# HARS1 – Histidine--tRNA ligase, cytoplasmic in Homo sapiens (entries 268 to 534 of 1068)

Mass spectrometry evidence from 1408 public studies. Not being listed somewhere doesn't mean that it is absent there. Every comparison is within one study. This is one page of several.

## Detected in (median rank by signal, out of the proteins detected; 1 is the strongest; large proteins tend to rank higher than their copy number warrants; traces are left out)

- Purkinje cells; no. 590 of 3400 (1 study)
- aortic smooth muscle cells; no. 740 of 5300 (1 study)
- HGEK-16 gingival keratinocytes (Homo sapiens with Aggregatibacter aphrophilus with Aggregatibacter actinomycetemcomitans); no. 590 of 3300 (1 study)
- aortic endothelial cells; no. 800 of 6100 (2 studies, 690 to 910)
- iPSC-derived neural cells; no. 930 of 8300 (1 study)
- GP2d cells; no. 810 of 6200 (1 study)
- liver microtissues; no. 370 of 1300 (1 study)
- RC-K8 cells; no. 910 of 7800 (1 study)
- pelvis; no. 760 of 5400 (1 study)
- Jurkat cells; no. 770 of 5600 (19 studies, middle half 620 to 940)
- MelJuSo cells; no. 730 of 5000 (2 studies, 410 to 1000)
- HCC1937 cells; no. 660 of 4100 (1 study)
- bone marrow stromal cells; no. 550 of 2800 (2 studies, 380 to 710)
- kidney organoids; no. 640 of 3800 (2 studies, 390 to 900)
- HFF-1 cells (Homo sapiens with Human betaherpesvirus 5); no. 740 of 5100 (1 study)
- sweat; no. 320 of 920 (2 studies, 310 to 320)
- OCI-Ly1 cells; no. 930 of 7900 (1 study)
- HFFF2 cells; no. 860 of 6700 (1 study)
- CD34+ hematopoietic stem/progenitor cells; no. 880 of 7000 (1 study)
- PLB-985 cells; no. 810 of 5900 (1 study)
- SUM159PT cells; no. 780 of 5500 (5 studies, 620 to 1500)
- BT12 cells; no. 510 of 2400 (1 study)
- HEK293T cells; no. 730 of 4700 (50 studies, middle half 550 to 970)
- Ewing sarcoma cells; no. 910 of 7300 (1 study)
- HGEK-16 gingival keratinocytes (Homo sapiens with Aggregatibacter aphrophilus); no. 610 of 3300 (1 study)
- SK-N-BE(2)-C cells; no. 730 of 4700 (1 study)
- blood platelets; no. 540 of 2600 (4 studies, 290 to 1100)
- NCI-H1650 cells; no. 620 of 3300 (1 study)
- peripheral blood mononuclear cells; no. 820 of 5900 (5 studies, 370 to 1000)
- HPAF-II cells; no. 560 of 2700 (3 studies, 510 to 840)
- RPE1 cells; no. 590 of 3000 (5 studies, 350 to 740)
- regulatory T cells; no. 600 of 3100 (1 study)
- Panc 10.05 cells; no. 800 of 5500 (1 study)
- Hs 766T cells; no. 530 of 2400 (2 studies, 520 to 530)
- A549-ACE2 cells; no. 810 of 5700 (3 studies, 660 to 1200)
- A431/CCKBR cells; no. 640 of 3500 (1 study)
- EGI-1 cells; no. 830 of 5800 (1 study)
- CHLA-266 cells; no. 570 of 2700 (1 study)
- kidney endothelial cells; no. 1000 of 8500 (1 study)
- AsPC-1 cells; no. 690 of 4000 (3 studies, 570 to 1000)
- HEK293T cells (Homo sapiens with Severe acute respiratory syndrome coronavirus 2); no. 790 of 5200 (1 study)
- SW48 cells; no. 640 of 3400 (1 study)
- hESC-derived organoids; no. 930 of 7200 (1 study)
- HL-60 cells; no. 680 of 3800 (5 studies, 530 to 1400)
- HAP1 cells; no. 930 of 7100 (11 studies, middle half 830 to 1000)
- A431 cells; no. 870 of 6200 (4 studies, 760 to 1300)
- LNCaP-abl cells; no. 480 of 1900 (1 study)
- substantia nigra; no. 780 of 4800 (3 studies, 770 to 1000)
- BT40 cells; no. 760 of 4600 (1 study)
- LUHMES cells; no. 770 of 4700 (2 studies, 590 to 940)
- T cells; no. 680 of 3700 (7 studies, 340 to 900)
- 293T cells; no. 820 of 5400 (2 studies, 790 to 850)
- glioma stem cells; no. 940 of 7000 (3 studies, 720 to 1000)
- MDA-MB-415 cells; no. 710 of 4000 (1 study)
- imBMEP-A cells; no. 670 of 3500 (1 study)
- K562 cells; no. 860 of 5900 (22 studies, middle half 580 to 1100)
- iPSC-derived microglia; no. 910 of 6500 (3 studies, 900 to 1200)
- microglia; no. 960 of 7200 (1 study)
- OCI-AML2 cells; no. 820 of 5200 (2 studies, 630 to 1000)
- DKFZ-BT66 cells; no. 860 of 5700 (1 study)
- RMG-1 cells; no. 570 of 2500 (1 study)
- THP-1 cells; no. 740 of 4200 (18 studies, middle half 590 to 1000)
- umbilical vein endothelial cells; no. 730 of 4100 (6 studies, 570 to 870)
- SEM cells; no. 1000 of 8100 (1 study)
- ME-1 cells; no. 870 of 5800 (1 study)
- SK-N-BE(2) cells; no. 920 of 6600 (2 studies, 920 to 930)
- dermal fibroblasts; no. 810 of 5000 (9 studies, middle half 650 to 1100)
- EOL-1 cells; no. 880 of 5900 (1 study)
- cardiac fibroblasts; no. 650 of 3200 (2 studies, 490 to 800)
- endometrium; no. 720 of 4000 (1 study)
- hippocampal graft (Homo sapiens with Mus musculus); no. 1000 of 7600 (1 study)
- SK-BR-3 cells; no. 860 of 5600 (3 studies, 850 to 1200)
- skin-derived mast cells; no. 730 of 4100 (1 study)
- conventional CD4+ T cells; no. 630 of 3000 (1 study)
- HFF-1 cells; no. 790 of 4700 (4 studies, 610 to 950)
- OCI-AML3 cells; no. 760 of 4300 (3 studies, 720 to 880)
- HMEC-1 cells; no. 670 of 3300 (1 study)
- 92-1 cells; no. 630 of 2900 (1 study)
- MKN cells; no. 550 of 2200 (1 study)
- pancreatic cancer cells; no. 920 of 6300 (3 studies, 340 to 950)
- HGEK-16 gingival keratinocytes; no. 640 of 3100 (1 study)
- triple-negative breast cancer cells; no. 550 of 2300 (1 study)
- skull; no. 750 of 4200 (2 studies, 670 to 830)
- UT-7 cells; no. 890 of 5900 (1 study)
- SKM-1 cells; no. 900 of 6000 (1 study)
- urothelial tumoroids; no. 720 of 3800 (1 study)
- liver endothelial cells; no. 1100 of 8400 (1 study)
- synovial membrane; no. 980 of 7000 (1 study)
- 3D bone model; no. 680 of 3300 (1 study)
- pancreatic cancer cell lines; no. 700 of 3500 (1 study)
- blood outgrowth endothelial cells; no. 1100 of 8300 (1 study)
- neuroepithelial stem cells; no. 680 of 3200 (1 study)
- NT2 cells; no. 930 of 6100 (2 studies, 850 to 1000)
- colon; no. 780 of 4300 (6 studies, 690 to 1200)
- temporal artery; no. 770 of 4200 (1 study)
- bone marrow reticulocytes; no. 500 of 1700 (1 study)
- meibomian gland carcinoma cells; no. 730 of 3800 (1 study)
- A549 cells (Homo sapiens with Severe acute respiratory syndrome coronavirus 2); no. 760 of 4100 (4 studies, 550 to 1000)
- cardiac endothelial cells; no. 1100 of 8400 (1 study)
- prefrontal cortex; no. 850 of 5100 (2 studies, 750 to 950)
- ACHN cells; no. 700 of 3400 (1 study)
- urothelial tumor cells; no. 730 of 3700 (1 study)
- CD4+ T cells; no. 860 of 5200 (4 studies, 570 to 2300)
- glioblastoma cells; no. 720 of 3600 (5 studies, 370 to 1400)
- OVCAR-8 cells; no. 930 of 6000 (3 studies, 550 to 1100)
- U937 cells; no. 880 of 5400 (6 studies, 550 to 1100)
- SK-N-SH cells (Homo sapiens with Japanese encephalitis virus); no. 680 of 3200 (1 study)
- liver sinusoidal endothelial cells; no. 1000 of 6800 (1 study)
- MV4-11 cells; no. 960 of 6300 (6 studies, 600 to 1100)
- C-28/I2 cells; no. 750 of 3800 (1 study)
- oral squamous cell carcinoma; no. 820 of 4600 (1 study)
- UPMM3 cells; no. 690 of 3200 (1 study)
- iPSC-derived cardiomyocytes; no. 940 of 6000 (7 studies, 540 to 2400)
- MD55A3 cells; no. 1100 of 7700 (1 study)
- testis; no. 760 of 3900 (2 studies, 470 to 1000)
- SCC13 cells; no. 810 of 4400 (1 study)
- iPSC-derived endothelial cells; no. 1000 of 6700 (1 study)
- gastric cancer cell lines; no. 1100 of 7500 (1 study)
- DLD-1 cells; no. 760 of 3800 (9 studies, middle half 660 to 1000)
- induced pluripotent stem cells; no. 1000 of 6700 (19 studies, middle half 860 to 1200)
- endothelial colony forming cells; no. 1100 of 8300 (1 study)
- HEK293T cells (Homo sapiens with Human immunodeficiency virus 1); no. 350 of 800 (1 study)
- coronary artery endothelial cells; no. 680 of 3100 (3 studies, 440 to 940)
- pancreatic stellate cells; no. 630 of 2600 (2 studies, 580 to 680)
- THP-1 macrophages; no. 850 of 4800 (9 studies, middle half 560 to 910)
- Kasumi-1 cells; no. 830 of 4500 (3 studies, 370 to 1100)
- SK-HEP-1 cells; no. 750 of 3600 (1 study)
- sensorimotor cortex; no. 710 of 3200 (1 study)
- ovarian tumor; no. 1100 of 7300 (3 studies, 920 to 1100)
- iPSC-derived midbrain dopaminergic neurons; no. 1000 of 6800 (2 studies, 990 to 1100)
- myoblasts; no. 650 of 2700 (2 studies, 610 to 680)
- trophoblast stem cells; no. 900 of 5200 (2 studies, 860 to 940)
- kidney tubulointerstitium; no. 1000 of 6800 (1 study)
- HCC38 cells; no. 390 of 960 (1 study)
- PANC-1 and stellate cell co-culture; no. 590 of 2200 (1 study)
- bronchial epithelial cells; no. 760 of 3600 (2 studies, 550 to 970)
- H1792 cells; no. 680 of 2900 (1 study)
- CD3+ T cells; no. 700 of 3100 (1 study)
- cytotrophoblast progenitor cells; no. 680 of 2900 (1 study)
- RPTEC/TERT1 cells; no. 730 of 3300 (2 studies, 690 to 770)
- myoblasts (Homo sapiens with Zika virus); no. 730 of 3300 (1 study)
- occipital artery; no. 820 of 4200 (1 study)
- HEL cells; no. 940 of 5500 (1 study)
- MDA-MB-231-LM2 cells; no. 950 of 5600 (1 study)
- SK-N-BE(2) cells (Homo sapiens with Human alphaherpesvirus 3); no. 950 of 5600 (1 study)
- HFE cells; no. 520 of 1700 (1 study)
- pelvis bone marrow; no. 940 of 5500 (1 study)
- breast tumor; no. 820 of 4100 (7 studies, 320 to 1200)
- anus; no. 640 of 2600 (1 study)
- RPMI-8226 cells; no. 890 of 4900 (3 studies, 530 to 970)
- glomeruli; no. 730 of 3300 (2 studies, 260 to 1200)
- RS4;11 cells; no. 980 of 5800 (1 study)
- LP-1 cells; no. 1200 of 8100 (1 study)
- HGEK-16 gingival keratinocytes (Homo sapiens with Aggregatibacter actinomycetemcomitans); no. 740 of 3300 (1 study)
- VL-17A cells; no. 1000 of 6100 (1 study)
- iPSC-derived macrophages; no. 860 of 4500 (4 studies, 740 to 1700)
- SK-N-SH cells (Homo sapiens with West Nile virus); no. 730 of 3200 (1 study)
- colorectal tumor; no. 820 of 4000 (5 studies, 620 to 1100)
- HEL92.1.7 cells; no. 980 of 5800 (1 study)
- monocyte-derived mature dendritic cells; no. 800 of 3900 (1 study)
- neural progenitor cells; no. 810 of 4000 (6 studies, 120 to 1800)
- breast; no. 990 of 5900 (3 studies, 810 to 1600)
- bone marrow mesenchymal progenitor cells; no. 760 of 3500 (1 study)
- SUIT-2 cells; no. 620 of 2300 (2 studies, 510 to 730)
- ovarian carcinoma; no. 860 of 4400 (1 study)
- RD cells; no. 1100 of 7700 (2 studies, 660 to 1600)
- middle temporal gyrus; no. 740 of 3200 (1 study)
- naive B cells; no. 560 of 1800 (1 study)
- MM6 cells; no. 1000 of 5900 (1 study)
- NCI-H838 cells; no. 730 of 3100 (1 study)
- iPSC-derived neurons; no. 1100 of 6600 (5 studies, 560 to 2100)
- TIG-3 cells; no. 1100 of 6700 (1 study)
- tubulointerstitium; no. 470 of 1300 (1 study)
- MOLT-16 cells; no. 760 of 3400 (1 study)
- SGBS preadipocytes; no. 670 of 2600 (1 study)
- AC16 cells (Homo sapiens with Severe acute respiratory syndrome coronavirus 2); no. 870 of 4400 (1 study)
- gastric tumor tissue; no. 510 of 1500 (1 study)
- HEK293T cells (Homo sapiens with Human immunodeficiency virus 2); no. 390 of 890 (1 study)
- stem cell-derived cerebral organoids; no. 990 of 5600 (1 study)
- Patu-T cells; no. 700 of 2800 (1 study)
- bronchial epithelial cells (Homo sapiens with Severe acute respiratory syndrome-related coronavirus); no. 980 of 5400 (1 study)
- pheochromocytoma cells; no. 800 of 3600 (1 study)
- mature monocyte-derived dendritic cells; no. 820 of 3800 (1 study)
- CD8+ T cell clones; no. 710 of 2800 (1 study)
- articular chondrocytes; no. 1100 of 7200 (1 study)
- bronchial epithelial cells (Homo sapiens with Severe acute respiratory syndrome coronavirus 2); no. 980 of 5400 (1 study)
- OE19 cells; no. 760 of 3200 (1 study)
- glioblastoma stem cells; no. 780 of 3400 (1 study)
- gastric tumor tissue immune cells; no. 540 of 1600 (1 study)
- RT-112 cells; no. 680 of 2600 (2 studies, 540 to 820)
- P12-ICHIKAWA cells; no. 780 of 3300 (1 study)
- H460 cells; no. 930 of 4800 (2 studies, 730 to 1100)
- SK-N-SH cells; no. 780 of 3300 (1 study)
- BT-20 cells; no. 1000 of 6000 (2 studies, 890 to 1200)
- cartilage chondrocytes; no. 750 of 3100 (1 study)
- keratinocytes; no. 870 of 4100 (6 studies, 540 to 1400)
- HCCLM3 cells; no. 1000 of 5800 (1 study)
- OCI-AML5 cells; no. 1000 of 5900 (1 study)
- HD-MB03 cells; no. 900 of 4300 (2 studies, 670 to 1100)
- Huh7 cells; no. 1200 of 7200 (9 studies, middle half 930 to 1300)
- MDA-MB-468 cells; no. 950 of 4800 (4 studies, 690 to 1500)
- ABC-1 cells; no. 790 of 3300 (1 study)
- MOLM-13 cells; no. 960 of 4800 (4 studies, 910 to 2300)
- breast cell lines; no. 670 of 2300 (1 study)
- 2102Ep cells; no. 780 of 3200 (1 study)
- iPS cells; no. 800 of 3400 (5 studies, 540 to 910)
- HFF-1 cells (Homo sapiens with Monkeypox virus); no. 760 of 3000 (1 study)
- SQ20B cells; no. 780 of 3200 (1 study)
- mammary xenograft tumor (Homo sapiens with Mus musculus); no. 1200 of 8100 (1 study)
- transplanted colon organoids; no. 950 of 4700 (1 study)
- Huh7 xenograft tumor (Homo sapiens with Mus musculus); no. 920 of 4400 (1 study)
- brown adipocytes; no. 770 of 3100 (1 study)
- PEER cells; no. 820 of 3400 (1 study)
- podocytes; no. 720 of 2700 (2 studies, 600 to 840)
- colorectal adenoma; no. 1000 of 5200 (2 studies, 870 to 1200)
- cardiac organoids; no. 990 of 5000 (2 studies, 450 to 1500)
- tumor interstitial fluid; no. 670 of 2200 (1 study)
- RCC4 cells; no. 1100 of 6300 (1 study)
- C1R cells; no. 670 of 2200 (1 study)
- AMO-1 cells; no. 890 of 3900 (2 studies, 690 to 1100)
- adrenal gland; no. 1100 of 6300 (3 studies, 780 to 1200)
- PL-21 cells; no. 1100 of 5700 (1 study)
- OVCAR-3 cells; no. 1300 of 8700 (2 studies, 630 to 2000)
- olfactory neuroepithelial cells; no. 770 of 2900 (1 study)
- endometrial organoids; no. 460 of 1100 (1 study)
- SF188 cells; no. 750 of 2800 (1 study)
- CCRF-CEM cells; no. 870 of 3600 (1 study)
- WM-266-4 cells; no. 710 of 2500 (1 study)
- H9 embryonic stem cells; no. 970 of 4600 (1 study)
- HepG2 cells; no. 1100 of 5800 (21 studies, middle half 640 to 1400)
- nasal epithelium ALI culture; no. 950 of 4300 (1 study)
- jejunal enteroids; no. 1200 of 6700 (1 study)
- HaCaT cells; no. 910 of 3900 (7 studies, 460 to 1400)
- KARPAS-45 cells; no. 840 of 3400 (1 study)
- Mono-Mac-6 cells; no. 1100 of 6000 (1 study)
- PC-3 and PC-3M cells; no. 750 of 2600 (1 study)
- epithelium overlying fibroblastic foci; no. 730 of 2500 (1 study)
- embryonic stem cells; no. 1200 of 7100 (6 studies, 940 to 1700)
- B cells; no. 790 of 2900 (3 studies, 560 to 1200)
- HPB-ALL cells; no. 840 of 3200 (1 study)
- JHOC-5 cells; no. 1200 of 6900 (2 studies, 720 to 1700)
- 786-O cells; no. 640 of 1900 (2 studies, 580 to 700)
- cortical plate; no. 750 of 2600 (1 study)
- OPM-2 cells; no. 1300 of 8100 (1 study)
- nasal epithelium ALI culture (Homo sapiens with Severe acute respiratory syndrome coronavirus 2); no. 970 of 4300 (1 study)
- chronic lymphocytic leukemia cells; no. 910 of 3800 (3 studies, 580 to 1100)
- cerebral organoids; no. 1100 of 5400 (9 studies, middle half 950 to 1300)
- skeletal muscle fibers; no. 660 of 2000 (6 studies, 420 to 1400)
- medulloblastoma tumor; no. 1400 of 8300 (1 study)
- astrocytes (Homo sapiens with Severe acute respiratory syndrome coronavirus 2); no. 1100 of 5600 (1 study)
- epidermis of skin equivalent; no. 900 of 3700 (1 study)
- foreskin fibroblasts; no. 820 of 3000 (3 studies, 330 to 890)
- cortical organoids; no. 1000 of 4900 (3 studies, 440 to 1200)
- skeletal muscle myotubes; no. 880 of 3400 (2 studies, 550 to 1200)
- LOUCY cells; no. 910 of 3600 (1 study)
- SU.86.86 cells; no. 1300 of 7900 (1 study)
- bone marrow; no. 930 of 3800 (2 studies, 840 to 1000)
- primary hepatocytes; no. 1100 of 5400 (2 studies, 1000 to 1200)
- valve interstitial cells; no. 1300 of 7600 (1 study)
- internal thoracic artery endothelial cells; no. 830 of 3000 (1 study)
- BxPC-3 cells; no. 880 of 3300 (3 studies, 870 to 930)
- proximal tubular epithelial cells; no. 1200 of 6400 (1 study)
- SKOV3-IP1 cells; no. 1200 of 6300 (1 study)
- skin; no. 820 of 2900 (13 studies, middle half 600 to 1100)
- HMy2.C1R cells; no. 1300 of 7700 (1 study)
- HK-2 cells (Homo sapiens with Severe acute respiratory syndrome coronavirus 2); no. 1000 of 4300 (1 study)
- glioblastoma tumor; no. 850 of 3100 (1 study)